== Arabidopsis thaliana THH1 – Protein TOM THREE HOMOLOG 1 ==

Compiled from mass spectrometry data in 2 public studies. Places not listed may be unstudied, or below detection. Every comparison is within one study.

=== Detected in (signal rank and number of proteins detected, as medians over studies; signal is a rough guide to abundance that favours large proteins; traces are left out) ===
- seed	no. 2000 of 7800 (1 study)

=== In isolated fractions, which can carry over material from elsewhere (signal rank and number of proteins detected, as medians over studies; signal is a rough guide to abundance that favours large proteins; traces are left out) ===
- seed, polysomes	no. 1300 of 5300 (1 study)

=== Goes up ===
- Cvi-0 vs Col-0, imbibed seeds, polysomal fraction — seeds of Arabidopsis thaliana accession Cvi-0 vs seeds of Arabidopsis thaliana accession Col-0 — 11x (n=3)

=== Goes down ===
- imbibed (48 h) vs freshly harvested seeds, polysomal fraction — seeds of Arabidopsis thaliana accession Col-0 — 13x (n=3)